## APZ42_022730 NADH dehydrogenase [ubiquinone] iron-sulfur protein 8, mitochondrial in Daphnia magna

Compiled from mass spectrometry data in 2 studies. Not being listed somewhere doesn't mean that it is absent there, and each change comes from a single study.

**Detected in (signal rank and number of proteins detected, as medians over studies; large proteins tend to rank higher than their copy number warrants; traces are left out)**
gut — rank 990 of 5000 (1 study)
whole body — rank 1200 of 4400 (1 study)
whole organism — rank 970 of 2300 (1 study)